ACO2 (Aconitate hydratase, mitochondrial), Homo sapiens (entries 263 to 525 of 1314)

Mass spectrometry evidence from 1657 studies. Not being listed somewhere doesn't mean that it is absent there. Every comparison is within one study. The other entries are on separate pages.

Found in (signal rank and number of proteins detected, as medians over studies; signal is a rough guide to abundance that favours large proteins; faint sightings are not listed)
SU.86.86 cells — no. 330 of 7900 (1 study)
LNCaP cells — no. 260 of 5000 (8 studies, middle half 150 to 340)
blastocyst — no. 280 of 5800 (1 study)
OMM2.5 cells — no. 220 of 3400 (1 study)
thyroid gland — no. 240 of 4000 (3 studies, 170 to 350)
peripheral blood leukocytes — no. 240 of 4100 (1 study)
tumor-associated macrophages — no. 260 of 4700 (2 studies, 140 to 370)
breast cell lines — no. 180 of 2300 (1 study)
HEL cells — no. 280 of 5500 (1 study)
CD34+ bone marrow cells — no. 240 of 4100 (1 study)
exocrine pancreas parenchyma — no. 190 of 2500 (1 study)
cerebral organoids — no. 280 of 5400 (9 studies, middle half 190 to 430)
terminal ileum — no. 150 of 1500 (1 study)
pancreatic tumor epithelium — no. 220 of 3200 (1 study)
hepatocytes — no. 230 of 3500 (7 studies, 160 to 430)
PLB-985 cells — no. 300 of 5900 (1 study)
KYSE-270 cells — no. 350 of 8300 (1 study)
GAMG cells — no. 320 of 7000 (2 studies, 160 to 480)
NALM-6 cells — no. 350 of 8100 (1 study)
cancer cell lines — no. 320 of 6900 (2 studies, 270 to 370)
pancreatic tumor — no. 280 of 5100 (4 studies, 220 to 490)
hepatocyte-like cells — no. 220 of 3300 (1 study)
microglia — no. 330 of 7200 (1 study)
ovarian clear cell carcinoma cells — no. 310 of 6100 (1 study)
AMO-1 cells — no. 250 of 3900 (2 studies, 240 to 260)
RS4;11 cells — no. 300 of 5800 (1 study)
hepatocyte spheroids — no. 220 of 3200 (3 studies, 190 to 350)
prostate — no. 200 of 2500 (5 studies, 140 to 370)
renal proximal tubular epithelial cells — no. 350 of 7500 (1 study)
monocyte-derived mature dendritic cells (Homo sapiens with Human alphaherpesvirus 1) — no. 250 of 3900 (1 study)
low-grade serous ovarian carcinoma cell lines — no. 300 of 5500 (1 study)
brain capillary — no. 80 of 390 (1 study)
KM12L4a cells — no. 300 of 5600 (1 study)
mobilized peripheral blood CD34+ cells — no. 370 of 8300 (1 study)
HFF-1 cells (Homo sapiens with Human betaherpesvirus 5) — no. 290 of 5100 (1 study)
HFFF2 cells (Homo sapiens with Human betaherpesvirus 5) — no. 340 of 6800 (1 study)
22Rv1 cells — no. 290 of 5100 (9 studies, middle half 220 to 310)
OCI-AML2 cells — no. 300 of 5200 (2 studies, 270 to 320)
liver — no. 280 of 4700 (21 studies, middle half 200 to 410)
SGBS preadipocytes — no. 210 of 2600 (1 study)
C-28/I2 cells — no. 260 of 3800 (1 study)
transplanted colon organoids — no. 280 of 4700 (1 study)
mature monocyte-derived dendritic cells — no. 260 of 3800 (1 study)
HSMM-C3 cells — no. 270 of 4100 (1 study)
CD8+ T cells — no. 200 of 2400 (4 studies, 170 to 1000)
iPSC-derived cortical neurons — no. 310 of 5500 (2 studies, 61 to 560)
Calu-3 cells — no. 360 of 7400 (2 studies, 150 to 570)
monocyte-derived mature dendritic cells (Homo sapiens with Human alphaherpesvirus 2) — no. 260 of 3900 (1 study)
KG-1 cells — no. 330 of 6000 (1 study)
HCA2 fibroblasts — no. 190 of 2000 (1 study)
monocyte-derived mature dendritic cells — no. 270 of 3900 (1 study)
SF188 cells — no. 230 of 2800 (1 study)
A673 cells — no. 330 of 5900 (2 studies, 280 to 390)
MD55A3 cells — no. 380 of 7700 (1 study)
prostate cancer cells — no. 370 of 7100 (3 studies, 250 to 570)
SK-N-BE(2) cells (Homo sapiens with Human alphaherpesvirus 3) — no. 330 of 5600 (1 study)
colorectal tumor — no. 280 of 4000 (5 studies, 180 to 580)
prostate tumor xenograft — no. 170 of 1500 (1 study)
N/TERT keratinocytes — no. 300 of 4700 (1 study)
leukemic stem/progenitor cells — no. 390 of 7800 (1 study)
THP-1 cells (Homo sapiens with Semliki Forest virus) — no. 310 of 4900 (1 study)
hepatic progenitor cells — no. 260 of 3400 (1 study)
WM239A cells — no. 370 of 7200 (1 study)
cultured breast cell line — no. 370 of 6900 (1 study)
monocyte-derived macrophages — no. 260 of 3400 (11 studies, middle half 180 to 430)
U2OS cells — no. 310 of 4800 (20 studies, middle half 210 to 590)
MEL202 R625G-DEG cells — no. 390 of 7900 (1 study)
glomerulus — no. 180 of 1600 (6 studies, 24 to 300)
placental villi (Homo sapiens with Zika virus) — no. 250 of 3200 (1 study)
cortical plate — no. 230 of 2600 (1 study)
bone marrow reticulocytes — no. 190 of 1700 (1 study)
KM12SM cells — no. 360 of 6700 (1 study)
293T cells (Homo sapiens with Severe acute respiratory syndrome coronavirus 2) — no. 390 of 7600 (1 study)
1411H cells — no. 200 of 2100 (1 study)
renal proximal tubular epithelial cells (Homo sapiens with BK polyomavirus) — no. 390 of 7500 (1 study)
AC16 cells (Homo sapiens with Severe acute respiratory syndrome coronavirus 2) — no. 300 of 4400 (1 study)
mature monocyte-derived dendritic cells (Homo sapiens with human herpesvirus 2) — no. 280 of 3800 (1 study)
glioblastoma stem cells — no. 240 of 2900 (2 studies, 94 to 400)
osteoblasts — no. 380 of 7100 (1 study)
astrocytes — no. 290 of 4000 (3 studies, 130 to 690)
THP-1 macrophages (Homo sapiens with Vaccinia virus) — no. 390 of 7200 (1 study)
Ewing sarcoma cells — no. 400 of 7300 (1 study)
Kasumi-1 cells — no. 310 of 4500 (3 studies, 290 to 420)
bone marrow stromal stem cells — no. 280 of 3700 (1 study)
T24 cells — no. 360 of 5700 (3 studies, 320 to 1100)
BxPC-3 cells — no. 270 of 3300 (3 studies, 270 to 580)
brain organoids (Homo sapiens with Oropouche virus) — no. 340 of 5200 (1 study)
MNT-1 cells — no. 360 of 5800 (2 studies, 240 to 480)
monocytes — no. 250 of 2900 (4 studies, 130 to 360)
placental villi — no. 270 of 3200 (1 study)
bone marrow mesenchymal stromal cells — no. 330 of 4800 (2 studies)
alveolar type 2 epithelial cells — no. 240 of 2600 (1 study)
breast tumor — no. 270 of 3200 (9 studies, middle half 220 to 430)
MDA-MB-468 cells — no. 360 of 5600 (5 studies, 300 to 520)
GP2d cells — no. 380 of 6200 (1 study)
HMy2.C1R cells — no. 420 of 7700 (1 study)
Hep3B2.1-7 cells — no. 390 of 6600 (1 study)
kidney tubular epithelial cells — no. 460 of 9200 (1 study)
C1R cells — no. 230 of 2200 (1 study)
HSB-2 cells — no. 280 of 3300 (1 study)
SKOV3-IP1 cells — no. 380 of 6300 (1 study)
pancreatic β-like cell spheroids — no. 230 of 2400 (1 study)
OV231 cells — no. 410 of 7200 (1 study)
KCNR cells — no. 450 of 8700 (1 study)
tonsil — no. 290 of 3600 (2 studies, 210 to 380)
SK-MEL-2 cells — no. 400 of 6600 (1 study)
neurons — no. 370 of 5800 (1 study)
Ishikawa cells — no. 360 of 5400 (2 studies, 300 to 420)
ascending colon — no. 230 of 2300 (1 study)
RERF-LC-KJ cells — no. 280 of 3300 (1 study)
MAST109 cells — no. 460 of 8700 (1 study)
H1299 cells — no. 420 of 7300 (3 studies, 200 to 880)
iPSC-derived cardioids — no. 330 of 4600 (1 study)
iPSC-derived dopaminergic neurons — no. 460 of 8800 (1 study)
organotypic epidermis — no. 400 of 6700 (1 study)
NUGC-4 cells — no. 240 of 2300 (1 study)
telencephalic organoids — no. 380 of 5900 (1 study)
mitral valve — no. 220 of 1900 (2 studies, 100 to 330)
AML cells — no. 380 of 5800 (4 studies, 190 to 950)
CD4+ T cells — no. 360 of 5200 (4 studies, 190 to 650)
bone marrow mesenchymal stem cells — no. 370 of 5500 (2 studies, 330 to 410)
lymphoma cell lines — no. 480 of 9100 (1 study)
Mast97 cells — no. 470 of 8700 (1 study)
glomeruli — no. 200 of 1600 (3 studies, 190 to 340)
LUHMES cells — no. 350 of 4700 (2 studies, 190 to 500)
small airway — no. 260 of 2600 (1 study)
subcutaneous adipose tissue — no. 280 of 3100 (4 studies, 110 to 480)
pancreatic cancer cells — no. 400 of 6300 (3 studies, 19 to 1300)
intervertebral disc — no. 190 of 1400 (1 study)
pancreatic cancer cell lines — no. 300 of 3500 (1 study)
osteosarcoma cells — no. 430 of 7100 (1 study)
luminal progenitor cells — no. 390 of 5800 (1 study)
NB4 cells — no. 360 of 4900 (2 studies, 220 to 500)
primary hepatocytes — no. 360 of 4900 (3 studies, 290 to 550)
glioma stem cells — no. 440 of 7000 (3 studies, 140 to 610)
VCaP cells — no. 420 of 6300 (2 studies, 300 to 530)
Caco-2 cells — no. 350 of 4500 (7 studies, 85 to 730)
HL-60 cells — no. 360 of 4600 (6 studies, 110 to 770)
SCaBER cells — no. 390 of 5400 (1 study)
Calu-3 cells (Homo sapiens with Severe acute respiratory syndrome coronavirus 2) — no. 460 of 7400 (4 studies, 210 to 1100)
U937 cells — no. 390 of 5400 (6 studies, 250 to 970)
colon cancer cells — no. 420 of 6100 (1 study)
MM6 cells — no. 410 of 5900 (1 study)
SK-BR-3 cells — no. 400 of 5600 (3 studies, 93 to 1500)
UM-UC-3 cells — no. 350 of 4100 (2 studies, 180 to 520)
T47D cells — no. 350 of 4300 (8 studies, middle half 270 to 460)
pancreatic ductal adenocarcinoma xenograft (Homo sapiens with Mus musculus) — no. 290 of 2800 (1 study)
dermis — no. 260 of 2300 (3 studies, 240 to 450)
duodenum — no. 200 of 1300 (2 studies, 190 to 200)
oral squamous cell carcinoma — no. 370 of 4600 (1 study)
activated CD4+ T cells — no. 320 of 3400 (1 study)
OCI-AML3 cells — no. 360 of 4300 (3 studies, 290 to 620)
double-positive cells — no. 420 of 5800 (1 study)
NCI-H660 cells — no. 540 of 9500 (1 study)
EOL-1 cells — no. 420 of 5900 (1 study)
HLE-B3 cells — no. 380 of 4600 (1 study)
RD cells — no. 490 of 7700 (2 studies, 270 to 710)
anus — no. 280 of 2600 (1 study)
PC-3 cells — no. 420 of 5800 (10 studies, middle half 240 to 710)
fibroblasts (Homo sapiens with Human betaherpesvirus 5) — no. 460 of 6900 (1 study)
BT-549 cells — no. 430 of 5900 (4 studies, 220 to 510)
U251 cells — no. 410 of 5400 (3 studies, 280 to 430)
embryonic stem cells — no. 470 of 7100 (6 studies, 340 to 700)
ME-1 cells — no. 420 of 5800 (1 study)
MDA-MB-231-LM2 cells — no. 420 of 5600 (1 study)
colorectal adenoma — no. 400 of 5200 (2 studies, 400 to 410)
T cells — no. 340 of 3700 (7 studies, 180 to 560)
bronchial epithelial cells (Homo sapiens with Severe acute respiratory syndrome coronavirus 2) — no. 410 of 5400 (1 study)
hTERT RPE-1 cells — no. 480 of 7100 (3 studies, 410 to 1300)
bronchial epithelial cells (Homo sapiens with Severe acute respiratory syndrome-related coronavirus) — no. 420 of 5400 (1 study)
Tig120 fibroblasts — no. 330 of 3500 (1 study)
SCC13 cells — no. 370 of 4400 (1 study)
monocyte-derived dendritic cells — no. 260 of 2100 (1 study)
LP-1 cells — no. 510 of 8100 (1 study)
Huh7 cells (Homo sapiens with Severe acute respiratory syndrome coronavirus 2) — no. 440 of 5900 (2 studies, 360 to 510)
skin-derived mast cells — no. 360 of 4100 (1 study)
OPM-2 cells — no. 520 of 8100 (1 study)
U1 cells (Homo sapiens with Human immunodeficiency virus 1) — no. 460 of 6400 (1 study)
liver microtissues — no. 210 of 1300 (1 study)
SK-N-BE(2)-C cells — no. 400 of 4700 (1 study)
SaOS-2 cells — no. 480 of 7000 (1 study)
293T cells — no. 420 of 5400 (2 studies, 370 to 480)
NCM460 cells — no. 210 of 1300 (1 study)
cancer-associated fibroblasts — no. 480 of 6700 (2 studies, 470 to 480)
tumor — no. 460 of 6200 (1 study)
pancreatic stroma — no. 260 of 2000 (1 study)
NCI-H1650 cells — no. 340 of 3300 (1 study)
HEL92.1.7 cells — no. 450 of 5800 (1 study)
cerebellar cortex — no. 200 of 1100 (2 studies, 30 to 370)
BT-474 cells — no. 450 of 5800 (4 studies, 82 to 570)
Ramos cells — no. 400 of 4500 (5 studies, 200 to 740)
A431/CCKBR cells — no. 350 of 3500 (1 study)
SiHa cells (Homo sapiens with Human papillomavirus type 16) — no. 370 of 3900 (1 study)
pleura — no. 440 of 5500 (1 study)
SUM159PT cells — no. 440 of 5600 (6 studies, 280 to 1800)
UMRC-2 cells — no. 290 of 2400 (1 study)
cholangiocytes — no. 520 of 7500 (1 study)
bone marrow leukemic blasts — no. 280 of 2200 (1 study)
ACH-3P cells — no. 300 of 2600 (1 study)
cultured adipocytes — no. 460 of 6000 (1 study)
NCI-H292 cells — no. 270 of 2000 (1 study)
imBMEP-A cells — no. 360 of 3500 (1 study)
MEG-01 cells — no. 520 of 7300 (2 studies, 500 to 530)
KARPAS-45 cells — no. 350 of 3400 (1 study)
A2780 cells — no. 470 of 6100 (4 studies, 65 to 530)
nasal mucosa — no. 300 of 2400 (2 studies, 260 to 340)
tumor pericytes — no. 450 of 5600 (1 study)
keratinocytes — no. 390 of 4100 (6 studies, 330 to 590)
bone marrow — no. 380 of 3800 (2 studies, 320 to 430)
brainstem organoids — no. 330 of 3000 (1 study)
Mono-Mac-6 cells — no. 470 of 6000 (1 study)
MCF7-TR cells — no. 220 of 1300 (1 study)
iPSC-derived endothelial cells — no. 500 of 6700 (1 study)
lung adenocarcinoma cells — no. 460 of 5600 (3 studies, 170 to 480)
HUVEC — no. 480 of 6000 (7 studies, 180 to 1300)
lung — no. 350 of 3200 (10 studies, middle half 190 to 510)
HFFF2 cells — no. 510 of 6700 (1 study)
kidney organoids — no. 380 of 3800 (2 studies, 240 to 530)
PL-21 cells — no. 470 of 5700 (1 study)
HBEC3-KT cells — no. 420 of 4600 (1 study)
HPAC cells — no. 310 of 2400 (3 studies, 180 to 380)
gingival epithelial cells — no. 210 of 1100 (1 study)
VL-17A cells — no. 490 of 6100 (1 study)
iPSC-derived midbrain dopaminergic neurons — no. 520 of 6800 (2 studies, 200 to 850)
HEK293T cells (Homo sapiens with Severe acute respiratory syndrome coronavirus 2) — no. 460 of 5200 (1 study)
HAP1 cells — no. 530 of 7000 (12 studies, middle half 370 to 720)
trophectoderm-like cells — no. 600 of 8600 (1 study)
thyroid — no. 280 of 1900 (3 studies, 90 to 340)
placenta — no. 260 of 1600 (3 studies, 140 to 680)
THP-1 cells — no. 430 of 4400 (19 studies, middle half 370 to 590)
CD8+ T cell clones — no. 340 of 2800 (1 study)
SeAx cells — no. 380 of 3500 (1 study)
meibomian gland carcinoma cells — no. 400 of 3800 (1 study)
skeletal muscle myotubes — no. 380 of 3400 (2 studies, 160 to 600)
MCF7 cells — no. 420 of 4100 (36 studies, middle half 310 to 620)
K562 cells — no. 500 of 5900 (24 studies, middle half 410 to 860)
chorionic villi — no. 220 of 1100 (2 studies, 120 to 320)
bronchial epithelial cells — no. 400 of 3700 (3 studies, 130 to 630)
3D bone model — no. 380 of 3300 (1 study)
skin — no. 350 of 2900 (13 studies, middle half 270 to 750)
BJ fibroblasts — no. 330 of 2500 (1 study)
neuroblastoma cells — no. 260 of 1600 (3 studies, 230 to 500)
uterosacral ligament — no. 200 of 870 (1 study)
Hs 766T cells — no. 320 of 2400 (2 studies, 160 to 490)
CHLA-266 cells — no. 350 of 2700 (1 study)
SW1990 cells — no. 560 of 7000 (1 study)
MCF10A cells — no. 390 of 3400 (11 studies, middle half 220 to 460)
Huh7 cells — no. 560 of 7200 (11 studies, middle half 410 to 670)
intermediate monocytes — no. 430 of 4100 (1 study)
iPSC-derived midbrain progenitor cells — no. 540 of 6700 (1 study)
HMC3 cells — no. 600 of 8100 (2 studies, 500 to 700)
neuroepithelial stem cells — no. 380 of 3200 (1 study)
dermal microvascular endothelial cells — no. 550 of 6700 (2 studies, 230 to 860)
cerebral arteries — no. 140 of 430 (1 study)
143B cells — no. 450 of 4500 (1 study)
Huh7 xenograft tumor (Homo sapiens with Mus musculus) — no. 450 of 4400 (1 study)
HFFF-TERT fibroblasts (Homo sapiens with human cytomegalovirus) — no. 510 of 5800 (1 study)
platelets — no. 380 of 3100 (7 studies, 250 to 620)
MUTZ-3 cells — no. 440 of 4200 (1 study)
Expi293F cells — no. 400 of 3400 (1 study)
articular cartilage — no. 420 of 3800 (2 studies, 300 to 540)
U-87 MG cells — no. 500 of 5200 (4 studies, 220 to 980)
proximal colon — no. 270 of 1600 (1 study)